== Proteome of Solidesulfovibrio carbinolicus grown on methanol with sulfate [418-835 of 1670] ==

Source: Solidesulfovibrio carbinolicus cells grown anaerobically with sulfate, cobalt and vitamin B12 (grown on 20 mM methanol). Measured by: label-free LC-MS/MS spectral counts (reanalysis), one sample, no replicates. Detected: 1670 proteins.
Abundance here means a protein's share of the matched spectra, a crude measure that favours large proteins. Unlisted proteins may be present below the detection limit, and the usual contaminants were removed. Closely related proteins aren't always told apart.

* C3Y92_12505, Phenylacetate-coenzyme A ligase  590 ppm
* C3Y92_01215, Sigma-54-dependent Fis family transcriptional regulator  590 ppm
* C3Y92_20335, Cytidyltransferase  590 ppm
* C3Y92_19930, Adenylosuccinate lyase  590 ppm
* C3Y92_06805, cysteine synthase  590 ppm
* malQ, 4-alpha-glucanotransferase  590 ppm
* recA, Protein RecA  590 ppm
* C3Y92_20420, Radical SAM protein  590 ppm
* C3Y92_18940, Polysaccharide biosynthesis protein  590 ppm
* rplP, Large ribosomal subunit protein uL16  590 ppm
* C3Y92_12555, Phosphomannomutase  590 ppm
* C3Y92_18395, Histidine kinase  590 ppm
* argJ, Arginine biosynthesis bifunctional protein ArgJ  590 ppm
* lysA, Diaminopimelate decarboxylase  590 ppm
* C3Y92_03800, DUF169 domain-containing protein  590 ppm
* C3Y92_10690, Uncharacterized protein  590 ppm
* C3Y92_18655, ABC transporter ATP-binding protein  590 ppm
* C3Y92_03180, histidine kinase  590 ppm
* C3Y92_01140, Glycosyl transferase  590 ppm
* typA, Large ribosomal subunit assembly factor BipA  590 ppm
* C3Y92_08155, Citramalate synthase  590 ppm
* sigA, RNA polymerase sigma factor SigA  590 ppm
* murC, UDP-N-acetylmuramate--L-alanine ligase  540 ppm
* galE, UDP-glucose 4-epimerase  540 ppm
* C3Y92_08900, Uncharacterized protein  540 ppm
* C3Y92_12350, Fis family transcriptional regulator  540 ppm
* pyrE, Orotate phosphoribosyltransferase  540 ppm
* rplV, Large ribosomal subunit protein uL22  540 ppm
* cyoA, Ubiquinol oxidase polypeptide II  540 ppm
* C3Y92_12475, Nitroreductase domain-containing protein  540 ppm
* C3Y92_04315, ABC transporter substrate-binding protein  540 ppm
* C3Y92_10155, Carbonic anhydrase  540 ppm
* C3Y92_20495, UDP-N-acetylglucosamine pyrophosphorylase  540 ppm
* cheB, Protein-glutamate methylesterase/protein-glutamine glutaminase  540 ppm
* ribD, Riboflavin biosynthesis protein RibD  540 ppm
* C3Y92_06820, Molecular chaperone DnaJ  540 ppm
* C3Y92_03255, Two-component system response regulator  540 ppm
* C3Y92_11770, Response regulatory domain-containing protein  540 ppm
* C3Y92_11460, Chemotaxis protein  540 ppm
* C3Y92_13650, Outer membrane homotrimeric porin  540 ppm
* C3Y92_18755, histidine kinase  540 ppm
* fmt, Methionyl-tRNA formyltransferase  540 ppm
* khpA, RNA-binding protein KhpA  540 ppm
* C3Y92_17730, Bifunctional chorismate mutase/prephenate dehydratase  540 ppm
* hslU, ATP-dependent protease ATPase subunit HslU  540 ppm
* C3Y92_00340, HD family phosphohydrolase  540 ppm
* C3Y92_14665, Response regulator  540 ppm
* C3Y92_02845, Peptidase  540 ppm
* argC, N-acetyl-gamma-glutamyl-phosphate reductase  540 ppm
* hflC, Protein HflC  540 ppm
* C3Y92_04065, Octaprenyl-diphosphate synthase  540 ppm
* C3Y92_08660, 2-oxoacid:ferredoxin oxidoreductase subunit beta  540 ppm
* C3Y92_14090, Diguanylate cyclase  540 ppm
* C3Y92_12065, Integration host factor subunit beta  540 ppm
* C3Y92_15095, Polyhydroxyalkanoate synthesis regulator  540 ppm
* dnaJ, Chaperone protein DnaJ  540 ppm
* rpsF, Small ribosomal subunit protein bS6  540 ppm
* C3Y92_18790, Radical SAM protein  540 ppm
* gatB, Aspartyl/glutamyl-tRNA(Asn/Gln) amidotransferase subunit B  540 ppm
* glgA, Glycogen synthase  540 ppm
* C3Y92_04560, Transcriptional regulator  540 ppm
* C3Y92_19490, Dynamin family protein  540 ppm
* ndk, Nucleoside diphosphate kinase  540 ppm
* C3Y92_11715, Phosphoglucomutase, alpha-D-glucose phosphate-specific  540 ppm
* C3Y92_07730, CBS domain-containing protein  540 ppm
* C3Y92_00415, Colanic acid biosynthesis glycosyltransferase WcaL  540 ppm
* nuoB, NADH-quinone oxidoreductase subunit B  500 ppm
* dxs, 1-deoxy-D-xylulose-5-phosphate synthase  500 ppm
* C3Y92_15545, histidine kinase  500 ppm
* fliG, Flagellar motor switch protein FliG  500 ppm
* C3Y92_00975, Universal stress protein UspA  500 ppm
* C3Y92_18460, Uncharacterized protein  500 ppm
* C3Y92_19400, histidine kinase  500 ppm
* C3Y92_05220, Uncharacterized protein  500 ppm
* C3Y92_06435, Damage-control phosphatase ARMT1-like metal-binding domain-containing protein  500 ppm
* C3Y92_02875, Uncharacterized protein  500 ppm
* C3Y92_13170, P-type Zn(2+) transporter  500 ppm
* C3Y92_16805, Glycoside hydrolase family 42 N-terminal domain-containing protein  500 ppm
* C3Y92_19880, Flagellar protein FliL  500 ppm
* C3Y92_07975, Two-component system response regulator  500 ppm
* rpsH, Small ribosomal subunit protein uS8  500 ppm
* rplL, Large ribosomal subunit protein bL12  500 ppm
* C3Y92_03580, B12-binding domain-containing radical SAM protein  500 ppm
* carA, Carbamoyl phosphate synthase small chain  500 ppm
* clpX, ATP-dependent Clp protease ATP-binding subunit ClpX  500 ppm
* C3Y92_18260, Uncharacterized protein  500 ppm
* ddl, D-alanine--D-alanine ligase  500 ppm
* C3Y92_03595, 3-beta hydroxysteroid dehydrogenase  500 ppm
* trpA, Tryptophan synthase alpha chain  500 ppm
* C3Y92_11965, Phosphoribosylformylglycinamidine synthase  500 ppm
* C3Y92_01910, Phosphoenolpyruvate synthase  500 ppm
* C3Y92_18280, Uncharacterized protein  500 ppm
* gcvH, Glycine cleavage system H protein  500 ppm
* hemC, Porphobilinogen deaminase  500 ppm
* C3Y92_20560, Uncharacterized protein  500 ppm
* C3Y92_15575, NHLP leader peptide family natural product  500 ppm
* C3Y92_13295, Uncharacterized protein  500 ppm
* C3Y92_20620, Integrase  500 ppm
* C3Y92_04395, Uncharacterized protein  500 ppm
* C3Y92_18820, ABC transporter ATP-binding protein  500 ppm
* C3Y92_19245, Paraslipin  500 ppm
* C3Y92_03725, ABC transporter substrate-binding protein  500 ppm
* C3Y92_05345, Membrane fusion protein biotin-lipoyl like domain-containing protein  500 ppm
* C3Y92_18535, Menaquinol oxidoreductase  500 ppm
* treS, maltose alpha-D-glucosyltransferase  500 ppm
* yidC, Membrane protein insertase YidC  500 ppm
* rpsU, Small ribosomal subunit protein bS21  500 ppm
* C3Y92_17765, indole-3-glycerol-phosphate synthase  500 ppm
* ftsZ, Cell division protein FtsZ  500 ppm
* C3Y92_04825, histidine kinase  500 ppm
* C3Y92_05230, Phosphate uptake regulator PhoU  500 ppm
* lepB, Signal peptidase I  500 ppm
* C3Y92_17285, Disulfide bond formation protein DsbA  500 ppm
* C3Y92_12335, Ancillary SecYEG translocon subunit/Cell division coordinator CpoB TPR domain-containing protein  500 ppm
* C3Y92_03015, Universal stress protein  500 ppm
* C3Y92_16165, histidine kinase  500 ppm
* C3Y92_06625, Methyltransferase domain-containing protein  500 ppm
* C3Y92_16105, DUF2867 domain-containing protein  500 ppm
* C3Y92_20010, Glutamine amidotransferase type-2 domain-containing protein  500 ppm
* trxA, Thioredoxin  500 ppm
* C3Y92_12565, Efflux transporter periplasmic adaptor subunit  500 ppm
* C3Y92_00855, Efflux RND transporter periplasmic adaptor subunit  500 ppm
* C3Y92_04050, Chemotaxis protein  500 ppm
* C3Y92_05190, protein-glutamate O-methyltransferase  500 ppm
* C3Y92_12510, Replicative DNA helicase  500 ppm
* fbp, Fructose-1,6-bisphosphatase class 1  500 ppm
* rpsQ, Small ribosomal subunit protein uS17  500 ppm
* hisS, Histidine--tRNA ligase  500 ppm
* C3Y92_00830, NADP oxidoreductase  500 ppm
* C3Y92_11285, ABC transporter ATP-binding protein  500 ppm
* C3Y92_16865, Efflux RND transporter periplasmic adaptor subunit  500 ppm
* C3Y92_10845, AlgX/AlgJ SGNH hydrolase-like domain-containing protein  500 ppm
* C3Y92_16365, Trehalose-binding protein  500 ppm
* C3Y92_03630, Diphosphate--fructose-6-phosphate 1-phosphotransferase  450 ppm
* C3Y92_01525, SnoaL-like domain-containing protein  450 ppm
* metF, Methylenetetrahydrofolate reductase  450 ppm
* nadC, nicotinate-nucleotide diphosphorylase (carboxylating)  450 ppm
* C3Y92_19825, glutamate synthase (NADPH)  450 ppm
* khpB, RNA-binding protein KhpB  450 ppm
* hypE, Hydrogenase expression/formation protein HypE  450 ppm
* folD, Bifunctional protein FolD  450 ppm
* C3Y92_10360, Tetratricopeptide repeat protein  450 ppm
* C3Y92_03615, TolC family protein  450 ppm
* C3Y92_18230, Efflux transporter periplasmic adaptor subunit  450 ppm
* pyrB, Aspartate carbamoyltransferase  450 ppm
* gpsA, Glycerol-3-phosphate dehydrogenase  450 ppm
* C3Y92_08865, GTPase  450 ppm
* C3Y92_08345, Uncharacterized protein  450 ppm
* leuB, 3-isopropylmalate dehydrogenase  450 ppm
* C3Y92_00850, Multidrug transporter AcrB  450 ppm
* C3Y92_07575, Methyl-accepting chemotaxis protein  450 ppm
* C3Y92_07990, Desulfoferrodoxin  450 ppm
* C3Y92_16395, Acetoacetate decarboxylase  450 ppm
* C3Y92_01760, Electron transfer flavoprotein subunit alpha  450 ppm
* gltA, Glutamate synthase (NADPH), homotetrameric  450 ppm
* pgi, Glucose-6-phosphate isomerase  450 ppm
* C3Y92_18340, Uncharacterized protein  450 ppm
* C3Y92_00980, Carbamoyltransferase  450 ppm
* C3Y92_00050, Band 7 domain-containing protein  450 ppm
* yajC, Sec translocon accessory complex subunit YajC  450 ppm
* C3Y92_12430, ABC transporter substrate-binding protein  450 ppm
* prs, Ribose-phosphate pyrophosphokinase  450 ppm
* clpP, ATP-dependent Clp protease proteolytic subunit  450 ppm
* C3Y92_03250, histidine kinase  450 ppm
* C3Y92_09915, MBL fold hydrolase  450 ppm
* rplS, Large ribosomal subunit protein bL19  450 ppm
* C3Y92_01470, N-acetylmuramoyl-L-alanine amidase  450 ppm
* C3Y92_03240, Response regulator  450 ppm
* C3Y92_20505, ParA family protein  450 ppm
* C3Y92_08745, Fis family transcriptional regulator  450 ppm
* C3Y92_03205, Phosphate-binding protein  450 ppm
* C3Y92_11745, Amino acid-binding protein  450 ppm
* C3Y92_10140, Zinc finger/thioredoxin putative domain-containing protein  450 ppm
* C3Y92_00190, DUF1134 domain-containing protein  450 ppm
* C3Y92_17860, Phenylacetate-coenzyme A ligase  450 ppm
* C3Y92_01790, Thiamine biosynthesis protein ThiF  450 ppm
* map, Methionine aminopeptidase  450 ppm
* C3Y92_09790, histidine kinase  450 ppm
* C3Y92_18225, DUF47 domain-containing protein  450 ppm
* C3Y92_10885, Glutamate--cysteine ligase  450 ppm
* panC, Pantothenate synthetase  450 ppm
* C3Y92_15395, Translocation and assembly module TamB C-terminal domain-containing protein  450 ppm
* nusG, Transcription termination/antitermination protein NusG  450 ppm
* C3Y92_16770, 2-oxoglutarate oxidoreductase  450 ppm
* C3Y92_12875, Mechanosensitive ion channel protein  450 ppm
* C3Y92_01655, Anti-anti-sigma factor  450 ppm
* C3Y92_04285, Phenylacetate-coenzyme A ligase  450 ppm
* C3Y92_02105, Rho termination protein  450 ppm
* rpsR, Small ribosomal subunit protein bS18  450 ppm
* C3Y92_15090, DUF1269 domain-containing protein  450 ppm
* C3Y92_06790, Uncharacterized protein  450 ppm
* uvrB, UvrABC system protein B  410 ppm
* serB, Phosphoserine phosphatase  410 ppm
* C3Y92_17235, EF-hand domain-containing protein  410 ppm
* C3Y92_04970, Sigma-54-dependent Fis family transcriptional regulator  410 ppm
* mfd, Transcription-repair-coupling factor  410 ppm
* nifU, Nitrogen fixation protein NifU  410 ppm
* C3Y92_05495, YicC family protein  410 ppm
* C3Y92_01650, Histidine kinase  410 ppm
* C3Y92_16535, histidine kinase  410 ppm
* rfaD, ADP-L-glycero-D-manno-heptose-6-epimerase  410 ppm
* C3Y92_13510, Uncharacterized protein  410 ppm
* dnaG, DNA primase  410 ppm
* def, Peptide deformylase  410 ppm
* proC, Pyrroline-5-carboxylate reductase  410 ppm
* C3Y92_18370, Two-component system response regulator  410 ppm
* C3Y92_19780, histidine kinase  410 ppm
* C3Y92_08000, 2-oxoacid:acceptor oxidoreductase subunit alpha  410 ppm
* C3Y92_00100, MCE family protein  410 ppm
* C3Y92_01455, Outer membrane homotrimeric porin  410 ppm
* C3Y92_18550, 4Fe-4S ferredoxin  410 ppm
* C3Y92_10805, Uncharacterized protein  410 ppm
* C3Y92_13200, PhoH-like protein  410 ppm
* glmU, Bifunctional protein GlmU  410 ppm
* C3Y92_20610, CobQ/CobB/MinD/ParA nucleotide binding domain-containing protein  410 ppm
* C3Y92_19350, IMP cyclohydrolase  410 ppm
* C3Y92_20585, Uncharacterized protein  410 ppm
* C3Y92_12865, Efflux RND transporter periplasmic adaptor subunit  410 ppm
* C3Y92_18665, ABC transporter substrate-binding protein  410 ppm
* C3Y92_09490, L-lactate permease  410 ppm
* C3Y92_11525, Response regulator  410 ppm
* C3Y92_00805, Sigma-54-dependent Fis family transcriptional regulator  410 ppm
* C3Y92_18950, HlyD family secretion protein  410 ppm
* purD, Phosphoribosylamine--glycine ligase  410 ppm
* C3Y92_15005, ABC transporter ATP-binding protein  410 ppm
* C3Y92_19975, Glycosyl transferase family 1 domain-containing protein  410 ppm
* C3Y92_12830, Chemotaxis protein CheV  410 ppm
* C3Y92_14410, Rossmann fold nucleotide-binding protein  410 ppm
* C3Y92_01770, Electron transfer flavoprotein-ubiquinone oxidoreductase  410 ppm
* glpX, Fructose-1,6-bisphosphatase  410 ppm
* C3Y92_02575, Flagellar assembly protein T C-terminal domain-containing protein  410 ppm
* C3Y92_03160, histidine kinase  410 ppm
* C3Y92_04845, Efflux RND transporter periplasmic adaptor subunit  410 ppm
* acpP, Acyl carrier protein  410 ppm
* C3Y92_15825, Recombinase RecA  410 ppm
* C3Y92_05235, HD family phosphohydrolase  410 ppm
* C3Y92_17480, ABC transporter ATP-binding protein  410 ppm
* ptsP, Phosphoenolpyruvate--protein phosphotransferase  410 ppm
* C3Y92_08825, Chemotaxis protein CheW  410 ppm
* C3Y92_10880, RimK family alpha-L-glutamate ligase  410 ppm
* C3Y92_08250, ATP-grasp family protein  410 ppm
* ade, Adenine deaminase  410 ppm
* C3Y92_04720, Transferase  410 ppm
* C3Y92_01945, histidine kinase  410 ppm
* rho, Transcription termination factor Rho  410 ppm
* leuA, 2-isopropylmalate synthase  410 ppm
* trpS, Tryptophan--tRNA ligase  410 ppm
* mutS, DNA mismatch repair protein MutS  410 ppm
* C3Y92_11375, Dehydrogenase  410 ppm
* proB, Glutamate 5-kinase  410 ppm
* C3Y92_17790, histidine kinase  410 ppm
* der, GTPase Der  410 ppm
* C3Y92_20000, Capsular biosynthesis protein CpsI  410 ppm
* C3Y92_10030, histidine kinase  410 ppm
* murA, UDP-N-acetylglucosamine 1-carboxyvinyltransferase  410 ppm
* C3Y92_20595, Mobilization protein  410 ppm
* C3Y92_04910, DNA 3'-5' helicase  410 ppm
* C3Y92_09955, DUF4115 domain-containing protein  410 ppm
* C3Y92_19120, Calcium-binding protein  410 ppm
* C3Y92_12300, DUF459 domain-containing protein  410 ppm
* C3Y92_15635, Histidine kinase  410 ppm
* C3Y92_16880, Phosphodiesterase  410 ppm
* C3Y92_00075, Chromosome partitioning protein ParB  410 ppm
* C3Y92_04460, Uncharacterized protein  410 ppm
* C3Y92_11195, Histidine kinase  410 ppm
* C3Y92_16350, [Fe-S]-binding protein  410 ppm
* C3Y92_03600, Uncharacterized protein  410 ppm
* C3Y92_01055, Class I SAM-dependent methyltransferase  410 ppm
* C3Y92_00640, Histidine kinase  410 ppm
* C3Y92_01335, Uncharacterized protein  410 ppm
* C3Y92_17365, Fructose-bisphosphate aldolase  410 ppm
* C3Y92_08220, Cytochrome C  410 ppm
* C3Y92_14415, Phosphohydrolase  410 ppm
* C3Y92_06095, 2-alkenal reductase  410 ppm
* nuoG, NADH dehydrogenase (Quinone) subunit G  360 ppm
* C3Y92_18920, B12-binding domain-containing radical SAM protein  360 ppm
* C3Y92_10630, Oxidoreductase  360 ppm
* C3Y92_18970, Chemotaxis protein CheA  360 ppm
* C3Y92_19185, Acylphosphatase  360 ppm
* C3Y92_11935, RNase adapter RapZ  360 ppm
* C3Y92_20385, Glycoside hydrolase  360 ppm
* C3Y92_20480, Uncharacterized protein  360 ppm
* C3Y92_12395, TIGR03960 family radical SAM protein  360 ppm
* C3Y92_04550, histidine kinase  360 ppm
* C3Y92_04620, 6-phosphofructokinase  360 ppm
* C3Y92_03975, TIGR03067 domain-containing protein  360 ppm
* C3Y92_18235, Hydrophobe/amphiphile efflux-1 family RND transporter  360 ppm
* C3Y92_18745, Histidine kinase  360 ppm
* C3Y92_12735, NADH:ubiquinone oxidoreductase 30kDa subunit domain-containing protein  360 ppm
* coaE, Dephospho-CoA kinase  360 ppm
* C3Y92_01170, Phosphatidylglycerol lysyltransferase C-terminal domain-containing protein  360 ppm
* C3Y92_20090, Glycosyl transferase family 1 domain-containing protein  360 ppm
* C3Y92_04185, Sensor histidine kinase  360 ppm
* alr, Alanine racemase  360 ppm
* C3Y92_03295, Response regulator  360 ppm
* cysC, adenylyl-sulfate kinase  360 ppm
* larC, Putative nickel insertion protein  360 ppm
* nadE, Glutamine-dependent NAD(+) synthetase  360 ppm
* C3Y92_07835, Adenylyl-sulfate kinase  360 ppm
* C3Y92_13000, DUF1490 domain-containing protein  360 ppm
* C3Y92_11355, XRE family transcriptional regulator  360 ppm
* C3Y92_12390, Class I SAM-dependent methyltransferase  360 ppm
* C3Y92_08005, 2-oxoacid ferredoxin oxidoreductase  360 ppm
* C3Y92_19740, Uncharacterized protein  360 ppm
* C3Y92_01735, Glycosyltransferase  360 ppm
* C3Y92_14530, Glycosyltransferase family 1 protein  360 ppm
* C3Y92_16230, Cystathionine beta-lyase  360 ppm
* ispG, 4-hydroxy-3-methylbut-2-en-1-yl diphosphate synthase (flavodoxin)  360 ppm
* C3Y92_13400, Histidine kinase  360 ppm
* fabG, 3-oxoacyl-[acyl-carrier-protein] reductase  360 ppm
* C3Y92_19815, Nitrate ABC transporter substrate-binding protein  360 ppm
* C3Y92_02640, histidine kinase  360 ppm
* C3Y92_13160, histidine kinase  360 ppm
* C3Y92_04485, histidine kinase  360 ppm
* C3Y92_09330, Deoxyhypusine synthase  360 ppm
* C3Y92_20315, B12-binding domain-containing protein  360 ppm
* C3Y92_07315, DUF2806 domain-containing protein  360 ppm
* C3Y92_14775, histidine kinase  360 ppm
* C3Y92_20410, Transketolase  360 ppm
* murD, UDP-N-acetylmuramoylalanine--D-glutamate ligase  360 ppm
* argH, Argininosuccinate lyase  360 ppm
* C3Y92_14325, Uncharacterized protein  360 ppm
* C3Y92_07755, Serine acetyltransferase  360 ppm
* ychF, Ribosome-binding ATPase YchF  360 ppm
* rimO, Ribosomal protein uS12 methylthiotransferase RimO  360 ppm
* C3Y92_03570, Glycosyltransferase  360 ppm
* C3Y92_04135, Curli production assembly/transport component CsgG  360 ppm
* C3Y92_00745, HIT family protein  360 ppm
* C3Y92_06075, Thioredoxin  360 ppm
* C3Y92_00705, Aspartate/glutamate racemase  360 ppm
* C3Y92_12070, Uncharacterized protein  360 ppm
* C3Y92_04795, Glycosyl transferase  360 ppm
* C3Y92_00870, histidine kinase  360 ppm
* dapF, Diaminopimelate epimerase  360 ppm
* C3Y92_04205, GGDEF domain-containing protein  360 ppm
* fliW, Flagellar assembly factor FliW  360 ppm
* C3Y92_16450, PSP1 C-terminal domain-containing protein  360 ppm
* argB, Acetylglutamate kinase  360 ppm
* ispE, 4-diphosphocytidyl-2-C-methyl-D-erythritol kinase  360 ppm
* rplJ, Large ribosomal subunit protein uL10  360 ppm
* C3Y92_12630, Mechanosensitive ion channel protein  360 ppm
* C3Y92_12615, Lactate utilization protein  360 ppm
* C3Y92_11225, Malonyl CoA-acyl carrier protein transacylase  360 ppm
* C3Y92_11280, SufD family Fe-S cluster assembly protein  360 ppm
* C3Y92_11115, Disulfide bond formation protein DsbA  360 ppm
* C3Y92_10570, Aminotransferase  360 ppm
* lepA, Elongation factor 4  360 ppm
* mtnP, Purine nucleoside phosphorylase  360 ppm
* C3Y92_12860, Acriflavine resistance protein B  360 ppm
* C3Y92_18380, Uncharacterized protein  360 ppm
* C3Y92_06290, DUF1795 domain-containing protein  360 ppm
* ligA, DNA ligase  360 ppm
* C3Y92_10120, Methionine synthase  360 ppm
* C3Y92_00885, DUF883 domain-containing protein  360 ppm
* C3Y92_06490, Phosphomethylpyrimidine synthase  360 ppm
* C3Y92_08735, Carbohydrate kinase family protein  360 ppm
* C3Y92_15400, Outer membrane protein assembly factor  360 ppm
* C3Y92_04530, Sensory/regulatory protein RpfC  360 ppm
* cas8c, Type I-C CRISPR-associated protein Cas8c/Csd1  360 ppm
* C3Y92_15970, ABC transporter substrate-binding protein  360 ppm
* C3Y92_00515, Methyl-accepting chemotaxis protein  360 ppm
* C3Y92_02655, Response regulator  360 ppm
* C3Y92_05480, Uncharacterized protein  360 ppm
* rpsP, Small ribosomal subunit protein bS16  360 ppm
* C3Y92_12620, (Fe-S)-binding protein  360 ppm
* C3Y92_06225, Dihydrolipoyl dehydrogenase  360 ppm
* C3Y92_18770, Ribonuclease II  360 ppm
* C3Y92_10230, Methyltransferase domain-containing protein  360 ppm
* aroA, 3-phosphoshikimate 1-carboxyvinyltransferase  360 ppm
* C3Y92_04335, diguanylate cyclase  360 ppm
* greA, Transcription elongation factor GreA  360 ppm
* C3Y92_11550, Cell division protein FtsK  360 ppm
* C3Y92_08015, Cytoplasmic protein  360 ppm
* C3Y92_14125, Protein TolQ  360 ppm
* obg, GTPase Obg  360 ppm
* C3Y92_02555, Uncharacterized protein  360 ppm
* C3Y92_02630, Transcriptional regulator  360 ppm
* C3Y92_14270, Uncharacterized protein  320 ppm
* C3Y92_04905, PD-(D/E)XK nuclease family protein  320 ppm
* C3Y92_08120, WD40 repeat domain-containing protein  320 ppm
* C3Y92_17900, Lipoprotein  320 ppm
* C3Y92_01805, Acyl-CoA thioesterase  320 ppm
* C3Y92_00055, Capsular biosynthesis protein CpsI  320 ppm
* C3Y92_03000, Methyl-accepting chemotaxis protein  320 ppm
* C3Y92_04260, Iron-sulfur cluster assembly scaffold protein  320 ppm
* C3Y92_00765, Histidine kinase  320 ppm
* C3Y92_20005, Glycosyltransferase family 2 protein  320 ppm
* C3Y92_03655, Glycoside hydrolase  320 ppm
* C3Y92_18545, Cytochrome C  320 ppm
* C3Y92_16145, Transcriptional regulator  320 ppm
* hydF, [FeFe] hydrogenase H-cluster maturation GTPase HydF  320 ppm
* C3Y92_11670, Nucleoid-associated protein C3Y92_11670  320 ppm
* C3Y92_08145, Universal stress protein  320 ppm
* C3Y92_05410, CopG family transcriptional regulator  320 ppm
* C3Y92_11695, Phosphohydrolase  320 ppm
* C3Y92_19700, Hydantoinase  320 ppm
* C3Y92_01710, Macrolide ABC transporter ATP-binding protein  320 ppm
* C3Y92_15255, Phosphatase  320 ppm
* C3Y92_01785, Histidine kinase  320 ppm
* ispH, 4-hydroxy-3-methylbut-2-enyl diphosphate reductase  320 ppm
* C3Y92_07460, 1-(5-phosphoribosyl)-5-amino-4-imidazole-carboxylate carboxylase  320 ppm
* C3Y92_18390, Histidine kinase  320 ppm
* C3Y92_13185, diguanylate cyclase  320 ppm
* C3Y92_02515, GTPase  320 ppm
* rsmA, Ribosomal RNA small subunit methyltransferase A  320 ppm
* C3Y92_05155, Carboxylase  320 ppm
* C3Y92_06275, Sigma-54-dependent Fis family transcriptional regulator  320 ppm
* C3Y92_04885, HD family phosphohydrolase  320 ppm
* C3Y92_04505, NAD(P)/FAD-dependent oxidoreductase  320 ppm
* C3Y92_11470, histidine kinase  320 ppm
* C3Y92_19085, Branched-chain amino acid ABC transporter substrate-binding protein  320 ppm
* C3Y92_12665, Aldo/keto reductase  320 ppm
* C3Y92_02840, Heat-shock protein Hsp20  320 ppm
* C3Y92_19725, Phosphohydrolase  320 ppm
* C3Y92_20295, Methyltransferase type 11 domain-containing protein  320 ppm
* C3Y92_10930, Aldehyde:ferredoxin oxidoreductase  320 ppm
* C3Y92_18660, diguanylate cyclase  320 ppm
* C3Y92_08880, DUF4398 domain-containing protein  320 ppm